Protein abundance in untreated human AGS gastric adenocarcinoma cells (1 to 395 of 5135)

AGS is a human gastric adenocarcinoma cell line widely used as a model of stomach cancer. Whole untreated cells were analysed by label-free data-independent acquisition mass spectrometry, serving as the control for a screen of newly synthesised pyridopyrimidine anticancer compounds.

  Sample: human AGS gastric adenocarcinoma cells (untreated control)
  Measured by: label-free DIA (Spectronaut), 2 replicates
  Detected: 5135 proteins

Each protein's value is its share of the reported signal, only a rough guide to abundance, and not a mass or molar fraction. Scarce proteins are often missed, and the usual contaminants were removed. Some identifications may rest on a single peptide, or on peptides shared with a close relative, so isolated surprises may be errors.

1. ACTB – Actin, cytoplasmic 1; 3.7%
2. KRT8 – Keratin, type II cytoskeletal 8; 1.9%
3. H4C1 – Histone H4; 1.5%
4. KRT19 – Keratin, type I cytoskeletal 19; 1.5%
5. H2BC12/H2BC12L/H2BC5/… – Histone H2B type 1-K; 1.3%
6. H2AC11/H2AC7/H2AC12/… – Histone H2A type 1; 1.3%
7. H3C1 – Histone H3.1; 1.3%
8. S100A6 – Protein S100-A6; 1.2%
9. EEF1A1 – Elongation factor 1-alpha 1; 1%
10. KRT18 – Keratin, type I cytoskeletal 18; 0.98%
11. GAPDH – Glyceraldehyde-3-phosphate dehydrogenase; 0.94%
12. TUBA1B – Tubulin alpha-1B chain; 0.91%
13. RPS27A – Ubiquitin-ribosomal protein eS31 fusion protein; 0.73%
14. HSP90AB1 – Heat shock protein HSP 90-beta; 0.7%
15. PKM – Pyruvate kinase PKM; 0.7%
16. ANXA2 – Annexin A2; 0.65%
17. TUBB4B – Tubulin beta-4B chain; 0.64%
18. YWHAB – 14-3-3 protein beta/alpha; 0.63%
19. S100A11 – Protein S100-A11; 0.6%
20. HSP90AA1 – Heat shock protein HSP 90-alpha; 0.58%
21. CFL1 – Cofilin-1; 0.57%
22. PPIA – Peptidyl-prolyl cis-trans isomerase A; 0.56%
23. ACTBL2 – Beta-actin-like protein 2; 0.56%
24. ENO1 – Alpha-enolase; 0.56%
25. PFN1 – Profilin-1; 0.55%
26. HSPA2 – Heat shock-related 70 kDa protein 2; 0.48%
27. S100A10 – Protein S100-A10; 0.45%
28. CALM1/CALM2/CALM3 – Calmodulin-1; 0.44%
29. HSPA8 – Heat shock cognate 71 kDa protein; 0.44%
30. DSP – Desmoplakin; 0.41%
31. HSPA6 – Heat shock 70 kDa protein 6; 0.4%
32. PRDX1 – Peroxiredoxin-1; 0.38%
33. EEF1A2 – Elongation factor 1-alpha 2; 0.38%
34. YWHAZ – 14-3-3 protein zeta/delta; 0.37%
35. AHNAK2 – Protein AHNAK2; 0.36%
36. HSPA5 – Endoplasmic reticulum chaperone BiP; 0.34%
37. HSPE1 – 10 kDa heat shock protein, mitochondrial; 0.34%
38. ACTN1 – Alpha-actinin-1; 0.33%
39. TUBB – Tubulin beta chain; 0.32%
40. HSP90B1 – Endoplasmin; 0.32%
41. LDHA – L-lactate dehydrogenase A chain; 0.3%
42. TPM4 – Tropomyosin alpha-4 chain; 0.3%
43. TAGLN2 – Transgelin-2; 0.29%
44. HLA-B – HLA class I histocompatibility antigen, B alpha chain; 0.28%
45. RPSA – Small ribosomal subunit protein uS2; 0.28%
46. LDHB – L-lactate dehydrogenase B chain; 0.28%
47. LMNA – Prelamin-A/C; 0.27%
48. ALDOA – Fructose-bisphosphate aldolase A; 0.27%
49. IFIT2 – Interferon-induced protein with tetratricopeptide repeats 2; 0.27%
50. TUBB2A – Tubulin beta-2A chain; 0.27%
51. NME2 – Nucleoside diphosphate kinase B; 0.27%
52. BAZ1A – Bromodomain adjacent to zinc finger domain protein 1A; 0.26%
53. RPS25 – Small ribosomal subunit protein eS25; 0.25%
54. CALR – Calreticulin; 0.25%
55. HSPA1A/HSPA1B – Heat shock 70 kDa protein 1A; 0.25%
56. EEF2 – Elongation factor 2; 0.24%
57. EZR – Ezrin; 0.24%
58. H1-4 – Histone H1.4; 0.24%
59. AHNAK – Neuroblast differentiation-associated protein AHNAK; 0.23%
60. CPSF7 – Cleavage and polyadenylation specificity factor subunit 7; 0.23%
61. RPS16 – Small ribosomal subunit protein uS9; 0.23%
62. HNRNPC – Heterogeneous nuclear ribonucleoproteins C1/C2; 0.23%
63. HLA-A – HLA class I histocompatibility antigen, A alpha chain; 0.23%
64. NCL – Nucleolin; 0.22%
65. MIF – Macrophage migration inhibitory factor; 0.22%
66. H3-7 – Histone H3-7; 0.22%
67. SLC25A5 – ADP/ATP translocase 2; 0.22%
68. KRT7 – Keratin, type II cytoskeletal 7; 0.21%
69. HSPD1 – 60 kDa heat shock protein, mitochondrial; 0.21%
70. PDIA3 – Protein disulfide-isomerase A3; 0.21%
71. FLNA – Filamin-A; 0.21%
72. TAGLN – Transgelin; 0.21%
73. EIF5A – Eukaryotic translation initiation factor 5A-1; 0.2%
74. HNRNPA2B1 – Heterogeneous nuclear ribonucleoproteins A2/B1; 0.2%
75. GSTP1 – Glutathione S-transferase P; 0.2%
76. MYL6 – Myosin light polypeptide 6; 0.2%
77. TRAP1 – Heat shock protein 75 kDa, mitochondrial; 0.2%
78. RPLP2 – Large ribosomal subunit protein P2; 0.2%
79. TXN – Thioredoxin; 0.2%
80. CRIP1 – Cysteine-rich protein 1; 0.19%
81. RBM10 – RNA-binding protein 10; 0.19%
82. RAN – GTP-binding nuclear protein Ran; 0.19%
83. RPS3A – Small ribosomal subunit protein eS1; 0.19%
84. PPA1 – Inorganic pyrophosphatase; 0.18%
85. EIF4A1 – Eukaryotic initiation factor 4A-I; 0.18%
86. RPS15A – Small ribosomal subunit protein uS8; 0.17%
87. ANXA3 – Annexin A3; 0.16%
88. LGALS1 – Galectin-1; 0.16%
89. TPI1 – Triosephosphate isomerase; 0.16%
90. TMSB10 – Thymosin beta-10; 0.16%
91. PPIB – Peptidyl-prolyl cis-trans isomerase B; 0.16%
92. HNRNPA1 – Heterogeneous nuclear ribonucleoprotein A1; 0.15%
93. EEF1G – Elongation factor 1-gamma; 0.15%
94. NPM1 – Nucleophosmin; 0.15%
95. TPM3 – Tropomyosin alpha-3 chain; 0.15%
96. RPS2 – Small ribosomal subunit protein uS5; 0.15%
97. RPL12 – Large ribosomal subunit protein uL11; 0.15%
98. ISG15 – Ubiquitin-like protein ISG15; 0.15%
99. RPS3 – Small ribosomal subunit protein uS3; 0.15%
100. RACK1 – Small ribosomal subunit protein RACK1; 0.15%
101. CLIC1 – Chloride intracellular channel protein 1; 0.15%
102. OTP – Homeobox protein orthopedia; 0.15%
103. PLEC – Plectin; 0.15%
104. FLNB – Filamin-B; 0.15%
105. RPL27A – Large ribosomal subunit protein uL15; 0.14%
106. RPL4 – Large ribosomal subunit protein uL4; 0.14%
107. PGM3 – Phosphoacetylglucosamine mutase; 0.14%
108. RPS18 – Small ribosomal subunit protein uS13; 0.14%
109. RPS8 – Small ribosomal subunit protein eS8; 0.14%
110. PGK1 – Phosphoglycerate kinase 1; 0.14%
111. RPS9 – Small ribosomal subunit protein uS4; 0.14%
112. ACTN4 – Alpha-actinin-4; 0.13%
113. MDH2 – Malate dehydrogenase, mitochondrial; 0.13%
114. RPL7 – Large ribosomal subunit protein uL30; 0.13%
115. RPS13 – Small ribosomal subunit protein uS15; 0.13%
116. MAL2 – Protein MAL2; 0.13%
117. DSTN – Destrin; 0.13%
118. RPLP0 – Large ribosomal subunit protein uL10; 0.13%
119. PGD – 6-phosphogluconate dehydrogenase, decarboxylating; 0.13%
120. PABPC1 – Polyadenylate-binding protein 1; 0.13%
121. ARF3 – ADP-ribosylation factor 3; 0.13%
122. LGALS3 – Galectin-3; 0.13%
123. RPS6 – Small ribosomal subunit protein eS6; 0.12%
124. RPL18 – Large ribosomal subunit protein eL18; 0.12%
125. RPS19 – Small ribosomal subunit protein eS19; 0.12%
126. MYH9 – Myosin-9; 0.12%
127. HNRNPU – Heterogeneous nuclear ribonucleoprotein U; 0.12%
128. RAB1B – Ras-related protein Rab-1B; 0.12%
129. TRIM28 – Transcription intermediary factor 1-beta; 0.12%
130. H1-5 – Histone H1.5; 0.12%
131. HNRNPK – Heterogeneous nuclear ribonucleoprotein K; 0.12%
132. ARPC4 – Actin-related protein 2/3 complex subunit 4; 0.12%
133. CAP1 – Adenylyl cyclase-associated protein 1; 0.12%
134. CLTC – Clathrin heavy chain 1; 0.12%
135. RPS20 – Small ribosomal subunit protein uS10; 0.12%
136. TUFM – Elongation factor Tu, mitochondrial; 0.12%
137. P4HB – Protein disulfide-isomerase; 0.11%
138. RPL27 – Large ribosomal subunit protein eL27; 0.11%
139. S100P – Protein S100-P; 0.11%
140. RPL22 – Large ribosomal subunit protein eL22; 0.11%
141. WDR1 – WD repeat-containing protein 1; 0.11%
142. RPL10A – Large ribosomal subunit protein uL1; 0.11%
143. NONO – Non-POU domain-containing octamer-binding protein; 0.11%
144. RPL13A – Large ribosomal subunit protein uL13; 0.11%
145. RPL5 – Large ribosomal subunit protein uL18; 0.11%
146. ATP5F1A – ATP synthase F(1) complex subunit alpha, mitochondrial; 0.11%
147. TUBB6 – Tubulin beta-6 chain; 0.11%
148. EEF1B2 – Elongation factor 1-beta; 0.11%
149. YWHAE – 14-3-3 protein epsilon; 0.11%
150. GPI – Glucose-6-phosphate isomerase; 0.11%
151. ATP5F1B – ATP synthase F(1) complex subunit beta, mitochondrial; 0.1%
152. IPO9 – Importin-9; 0.1%
153. PDIA4 – Protein disulfide-isomerase A4; 0.1%
154. FUS – RNA-binding protein FUS; 0.1%
155. CS – Citrate synthase, mitochondrial; 0.1%
156. RPL7A – Large ribosomal subunit protein eL8; 0.1%
157. RPS11 – Small ribosomal subunit protein uS17; 0.1%
158. PDIA6 – Protein disulfide-isomerase A6; 0.1%
159. CTSD – Cathepsin D; 0.1%
160. ACTR2 – Actin-related protein 2; 0.1%
161. HSPA9 – Stress-70 protein, mitochondrial; 0.1%
162. TKT – Transketolase; 0.099%
163. RPL18A – Large ribosomal subunit protein eL20; 0.099%
164. RPS12 – Small ribosomal subunit protein eS12; 0.098%
165. RAB11B – Ras-related protein Rab-11B; 0.098%
166. CCT3 – T-complex protein 1 subunit gamma; 0.098%
167. SOD1 – Superoxide dismutase [Cu-Zn]; 0.098%
168. CCT2 – T-complex protein 1 subunit beta; 0.096%
169. PARK7 – Parkinson disease protein 7; 0.095%
170. RPS7 – Small ribosomal subunit protein eS7; 0.094%
171. PGAM1 – Phosphoglycerate mutase 1; 0.093%
172. DDX39B – Spliceosome RNA helicase DDX39B; 0.093%
173. AHCY – Adenosylhomocysteinase; 0.092%
174. RPL23A – Large ribosomal subunit protein uL23; 0.092%
175. TXNDC5 – Thioredoxin domain-containing protein 5; 0.092%
176. PTGES3 – Prostaglandin E synthase 3; 0.092%
177. RPL13 – Large ribosomal subunit protein eL13; 0.091%
178. HMGB1P1 – High mobility group protein B1-like 1; 0.091%
179. RPL31 – Large ribosomal subunit protein eL31; 0.091%
180. FKBP1A – Peptidyl-prolyl cis-trans isomerase FKBP1A; 0.09%
181. PRDX6 – Peroxiredoxin-6; 0.09%
182. TMSB4X – Thymosin beta-4; 0.09%
183. MYL12B/MYL12A – Myosin regulatory light chain 12B; 0.089%
184. EFTUD2 – 116 kDa U5 small nuclear ribonucleoprotein component; 0.088%
185. RPL6 – Large ribosomal subunit protein eL6; 0.088%
186. RPL26 – Large ribosomal subunit protein uL24; 0.087%
187. PCBP2 – Poly(rC)-binding protein 2; 0.085%
188. HNRNPM – Heterogeneous nuclear ribonucleoprotein M; 0.085%
189. RPS4X – Small ribosomal subunit protein eS4, X isoform; 0.085%
190. RPL24 – Large ribosomal subunit protein eL24; 0.085%
191. RPL14 – Large ribosomal subunit protein eL14; 0.084%
192. C1QBP – Complement component 1 Q subcomponent-binding protein, mitochondrial; 0.084%
193. MYH11 – Myosin-11; 0.084%
194. H2BC20P/H2BC19P – Putative histone H2B type 2-C; 0.084%
195. RPL38 – Large ribosomal subunit protein eL38; 0.084%
196. RPS5 – Small ribosomal subunit protein uS7; 0.083%
197. SPTBN1 – Spectrin beta chain, non-erythrocytic 1; 0.083%
198. ERP29 – Endoplasmic reticulum resident protein 29; 0.083%
199. MACROH2A1 – Core histone macro-H2A.1; 0.083%
200. DDX5 – Probable ATP-dependent RNA helicase DDX5; 0.082%
201. RPL17 – Large ribosomal subunit protein uL22; 0.082%
202. RPL30 – Large ribosomal subunit protein eL30; 0.081%
203. CCT8 – T-complex protein 1 subunit theta; 0.081%
204. PRDX3 – Thioredoxin-dependent peroxide reductase, mitochondrial; 0.08%
205. CCT6A – T-complex protein 1 subunit zeta; 0.079%
206. RPL35 – Large ribosomal subunit protein uL29; 0.079%
207. HSPB1 – Heat shock protein beta-1; 0.079%
208. PCBP1 – Poly(rC)-binding protein 1; 0.078%
209. EEF1D – Elongation factor 1-delta; 0.078%
210. YBX3 – Y-box-binding protein 3; 0.078%
211. RHOC – Rho-related GTP-binding protein RhoC; 0.077%
212. HNRNPH1 – Heterogeneous nuclear ribonucleoprotein H; 0.077%
213. CTNNA1 – Catenin alpha-1; 0.076%
214. PDLIM1 – PDZ and LIM domain protein 1; 0.076%
215. SUB1 – Activated RNA polymerase II transcriptional coactivator p15; 0.076%
216. GDI2 – Rab GDP dissociation inhibitor beta; 0.075%
217. DDOST – Dolichyl-diphosphooligosaccharide--protein glycosyltransferase 48 kDa subunit; 0.075%
218. EPPK1 – Epiplakin; 0.074%
219. SERPINH1 – Serpin H1; 0.074%
220. SLC2A3 – Solute carrier family 2, facilitated glucose transporter member 3; 0.074%
221. RPL9 – Large ribosomal subunit protein uL6; 0.073%
222. SNRPB/SNRPN – Small nuclear ribonucleoprotein-associated proteins B and B'; 0.073%
223. TUBA3C/TUBA3D – Tubulin alpha-3C chain; 0.073%
224. GSTO1 – Glutathione S-transferase omega-1; 0.073%
225. SLC25A3 – Solute carrier family 25 member 3; 0.073%
226. MDH1 – Malate dehydrogenase, cytoplasmic; 0.072%
227. TPM2 – Tropomyosin beta chain; 0.072%
228. DHX9 – ATP-dependent RNA helicase A; 0.072%
229. ITPR3 – Inositol 1,4,5-trisphosphate-gated calcium channel ITPR3; 0.072%
230. PCNA – Proliferating cell nuclear antigen; 0.071%
231. LAP3 – Cytosol aminopeptidase; 0.071%
232. RAB5A – Ras-related protein Rab-5A; 0.07%
233. SETSIP – Protein SETSIP; 0.07%
234. EIF2S1 – Eukaryotic translation initiation factor 2 subunit 1; 0.069%
235. TPT1 – Translationally-controlled tumor protein; 0.069%
236. TPM1 – Tropomyosin alpha-1 chain; 0.068%
237. VIL1 – Villin-1; 0.068%
238. RPL28 – Large ribosomal subunit protein eL28; 0.068%
239. RPL3 – Large ribosomal subunit protein uL3; 0.068%
240. HSPH1 – Heat shock protein 105 kDa; 0.068%
241. CNN2 – Calponin-2; 0.067%
242. RPN1 – Dolichyl-diphosphooligosaccharide--protein glycosyltransferase subunit 1; 0.067%
243. RPS28 – Small ribosomal subunit protein eS28; 0.067%
244. CAPN1 – Calpain-1 catalytic subunit; 0.067%
245. PSMA7 – Proteasome subunit alpha type-7; 0.067%
246. CANX – Calnexin; 0.067%
247. DDX3X – ATP-dependent RNA helicase DDX3X; 0.067%
248. RPL8 – Large ribosomal subunit protein uL2; 0.066%
249. CHMP2A – Charged multivesicular body protein 2a; 0.066%
250. RPL11 – Large ribosomal subunit protein uL5; 0.065%
251. RPL15 – Large ribosomal subunit protein eL15; 0.064%
252. SSB – Lupus La protein; 0.064%
253. FUBP1 – Far upstream element-binding protein 1; 0.064%
254. RPL3L – Ribosomal protein uL3-like; 0.064%
255. VPS37A – Vacuolar protein sorting-associated protein 37A; 0.063%
256. FABP5 – Fatty acid-binding protein 5; 0.063%
257. VCP – Transitional endoplasmic reticulum ATPase; 0.063%
258. PAWR – PRKC apoptosis WT1 regulator protein; 0.062%
259. MYH14 – Myosin-14; 0.062%
260. RPL34 – Large ribosomal subunit protein eL34; 0.062%
261. RNPEP – Aminopeptidase B; 0.062%
262. RBM39 – RNA-binding protein 39; 0.062%
263. SFPQ – Splicing factor, proline- and glutamine-rich; 0.062%
264. PRMT1 – Protein arginine N-methyltransferase 1; 0.061%
265. SNU13 – NHP2-like protein 1; 0.061%
266. USP14 – Ubiquitin carboxyl-terminal hydrolase 14; 0.061%
267. NAMPT – Nicotinamide phosphoribosyltransferase; 0.061%
268. HSPA1L – Heat shock 70 kDa protein 1-like; 0.06%
269. TALDO1 – Transaldolase; 0.06%
270. SERBP1 – SERPINE1 mRNA-binding protein 1; 0.06%
271. RPL21 – Large ribosomal subunit protein eL21; 0.06%
272. PSME1 – Proteasome activator complex subunit 1; 0.06%
273. VCL – Vinculin; 0.06%
274. GLRX3 – Glutaredoxin-3; 0.06%
275. RTN4 – Reticulon-4; 0.06%
276. TUBA1C – Tubulin alpha-1C chain; 0.06%
277. PPP2CB – Serine/threonine-protein phosphatase 2A catalytic subunit beta isoform; 0.059%
278. PHB1 – Prohibitin 1; 0.059%
279. EIF2S3 – Eukaryotic translation initiation factor 2 subunit 3; 0.059%
280. SNRPD3 – Small nuclear ribonucleoprotein Sm D3; 0.059%
281. ANXA1 – Annexin A1; 0.059%
282. RPS23 – Small ribosomal subunit protein uS12; 0.059%
283. PPP2R1A – Serine/threonine-protein phosphatase 2A 65 kDa regulatory subunit A alpha isoform; 0.059%
284. VAT1 – Synaptic vesicle membrane protein VAT-1 homolog; 0.059%
285. PFKP – ATP-dependent 6-phosphofructokinase, platelet type; 0.058%
286. VDAC2 – Non-selective voltage-gated ion channel VDAC2; 0.058%
287. STIP1 – Stress-induced-phosphoprotein 1; 0.058%
288. ILF3 – Interleukin enhancer-binding factor 3; 0.058%
289. LRPPRC – Leucine-rich PPR motif-containing protein, mitochondrial; 0.057%
290. NAP1L1 – Nucleosome assembly protein 1-like 1; 0.056%
291. PSAP – Prosaposin; 0.056%
292. MVP – Major vault protein; 0.055%
293. TUBB3 – Tubulin beta-3 chain; 0.055%
294. PRKCSH – Glucosidase 2 subunit beta; 0.055%
295. SERPINB1 – Leukocyte elastase inhibitor; 0.055%
296. ATP1A1 – Sodium/potassium-transporting ATPase subunit alpha-1; 0.055%
297. RPL23 – Large ribosomal subunit protein uL14; 0.054%
298. UBA1 – Ubiquitin-like modifier-activating enzyme 1; 0.054%
299. GANAB – Neutral alpha-glucosidase AB; 0.054%
300. NQO1 – NAD(P)H dehydrogenase [quinone] 1; 0.053%
301. HNRNPR – Heterogeneous nuclear ribonucleoprotein R; 0.053%
302. RALY – RNA-binding protein Raly; 0.053%
303. CAPZB – F-actin-capping protein subunit beta; 0.053%
304. ACLY – ATP-citrate synthase; 0.052%
305. RAC1 – Ras-related C3 botulinum toxin substrate 1; 0.052%
306. RPS14 – Small ribosomal subunit protein uS11; 0.052%
307. RPL35A – Large ribosomal subunit protein eL33; 0.052%
308. RPS26 – Small ribosomal subunit protein eS26; 0.051%
309. LAMP1 – Lysosome-associated membrane glycoprotein 1; 0.051%
310. IQGAP1 – Ras GTPase-activating-like protein IQGAP1; 0.051%
311. UBE2N – Ubiquitin-conjugating enzyme E2 N; 0.051%
312. ENO3 – Beta-enolase; 0.051%
313. HDGF – Hepatoma-derived growth factor; 0.051%
314. CCT4 – T-complex protein 1 subunit delta; 0.05%
315. ANP32A – Acidic leucine-rich nuclear phosphoprotein 32 family member A; 0.05%
316. CAPN2 – Calpain-2 catalytic subunit; 0.05%
317. ACTR3 – Actin-related protein 3; 0.05%
318. MRPL11 – Large ribosomal subunit protein uL11m; 0.049%
319. MAP4 – Microtubule-associated protein 4; 0.049%
320. CLUH – Clustered mitochondria protein homolog; 0.049%
321. CCT5 – T-complex protein 1 subunit epsilon; 0.049%
322. DARS1 – Aspartate--tRNA ligase, cytoplasmic; 0.049%
323. PHB2 – Prohibitin-2; 0.049%
324. MSH6 – DNA mismatch repair protein Msh6; 0.049%
325. NASP – Nuclear autoantigenic sperm protein; 0.049%
326. HNRNPA3 – Heterogeneous nuclear ribonucleoprotein A3; 0.049%
327. GOT2 – Aspartate aminotransferase, mitochondrial; 0.048%
328. RPS27 – Small ribosomal subunit protein eS27; 0.048%
329. DPYSL5 – Dihydropyrimidinase-related protein 5; 0.047%
330. HNRNPL – Heterogeneous nuclear ribonucleoprotein L; 0.047%
331. SRSF1 – Serine/arginine-rich splicing factor 1; 0.047%
332. MTHFD1 – C-1-tetrahydrofolate synthase, cytoplasmic; 0.047%
333. CAPNS1 – Calpain small subunit 1; 0.047%
334. SFN – 14-3-3 protein sigma; 0.047%
335. PRDX2 – Peroxiredoxin-2; 0.046%
336. HMGB1 – High mobility group protein B1; 0.046%
337. NAP1L4 – Nucleosome assembly protein 1-like 4; 0.046%
338. RPS10 – Small ribosomal subunit protein eS10; 0.045%
339. TRIP12 – E3 ubiquitin-protein ligase TRIP12; 0.045%
340. SLC2A1 – Solute carrier family 2, facilitated glucose transporter member 1; 0.045%
341. H2AZ1/H2AZ2 – Histone H2A.Z; 0.045%
342. ATP2A2 – Sarcoplasmic/endoplasmic reticulum calcium ATPase 2; 0.045%
343. HNRNPD – Heterogeneous nuclear ribonucleoprotein D0; 0.045%
344. ADPRS – ADP-ribosylhydrolase ARH3; 0.045%
345. PSMA6 – Proteasome subunit alpha type-6; 0.045%
346. TCP1 – T-complex protein 1 subunit alpha; 0.045%
347. CTBP1 – C-terminal-binding protein 1; 0.044%
348. ARPC5 – Actin-related protein 2/3 complex subunit 5; 0.044%
349. RO60 – RNA-binding protein RO60; 0.044%
350. IDH1 – Isocitrate dehydrogenase [NADP] cytoplasmic; 0.044%
351. ANXA4 – Annexin A4; 0.044%
352. ARPC3 – Actin-related protein 2/3 complex subunit 3; 0.044%
353. ANXA11 – Annexin A11; 0.044%
354. ECHS1 – Enoyl-CoA hydratase, mitochondrial; 0.044%
355. TSC2 – Tuberin; 0.044%
356. ALDOC – Fructose-bisphosphate aldolase C; 0.044%
357. RPN2 – Dolichyl-diphosphooligosaccharide--protein glycosyltransferase subunit 2; 0.044%
358. CAPRIN1 – Caprin-1; 0.044%
359. GLO1 – Lactoylglutathione lyase; 0.043%
360. FAM50A – Protein FAM50A; 0.043%
361. SPTAN1 – Spectrin alpha chain, non-erythrocytic 1; 0.043%
362. FBL – rRNA 2'-O-methyltransferase fibrillarin; 0.043%
363. DDB1 – DNA damage-binding protein 1; 0.043%
364. PNP – Purine nucleoside phosphorylase; 0.043%
365. RAB32 – Ras-related protein Rab-32; 0.043%
366. HSPA4 – Heat shock 70 kDa protein 4; 0.043%
367. BSG – Basigin; 0.043%
368. STMN1 – Stathmin; 0.043%
369. RPLP1 – Large ribosomal subunit protein P1; 0.043%
370. PTBP1 – Polypyrimidine tract-binding protein 1; 0.043%
371. DDT – D-dopachrome decarboxylase; 0.043%
372. PRKDC – DNA-dependent protein kinase catalytic subunit; 0.043%
373. DLST – Dihydrolipoyllysine-residue succinyltransferase component of 2-oxoglutarate dehydrogenase complex, mitochondrial; 0.043%
374. CEBPZ – CCAAT/enhancer-binding protein zeta; 0.043%
375. IMPDH2 – Inosine-5'-monophosphate dehydrogenase 2; 0.042%
376. NAA30 – N-alpha-acetyltransferase 30; 0.042%
377. COPA – Coatomer subunit alpha; 0.042%
378. XRCC5 – X-ray repair cross-complementing protein 5; 0.042%
379. NACA – Nascent polypeptide-associated complex subunit alpha, muscle-specific form; 0.042%
380. PA2G4 – Proliferation-associated protein 2G4; 0.042%
381. FAU – Ubiquitin-like FUBI-ribosomal protein eS30 fusion protein; 0.042%
382. ALDH2 – Aldehyde dehydrogenase, mitochondrial; 0.042%
383. XRCC6 – X-ray repair cross-complementing protein 6; 0.042%
384. DDX21 – Nucleolar RNA helicase 2; 0.041%
385. LMNB1 – Lamin-B1; 0.041%
386. RPS15 – Small ribosomal subunit protein uS19; 0.041%
387. LASP1 – LIM and SH3 domain protein 1; 0.041%
388. ST13 – Hsc70-interacting protein; 0.041%
389. PSMA4 – Proteasome subunit alpha type-4; 0.041%
390. DNAJA1 – DnaJ homolog subfamily A member 1; 0.04%
391. SERPINB6 – Serpin B6; 0.04%
392. SYNCRIP – Heterogeneous nuclear ribonucleoprotein Q; 0.04%
393. ACOT9 – Acyl-coenzyme A thioesterase 9, mitochondrial; 0.04%
394. SLC25A6 – ADP/ATP translocase 3; 0.04%
395. KPNB1 – Importin subunit beta-1; 0.04%

Simple-epithelial keratins KRT8, KRT18 and KRT19 rank near the top alongside cytoplasmic actin, core histones, tubulins and glycolytic enzymes such as GAPDH, PKM and ENO1, as expected for a carcinoma line. Desmoplakin and several S100 proteins (S100A6, S100A10, S100A11) also rank highly, in keeping with the epithelial origin of these cells.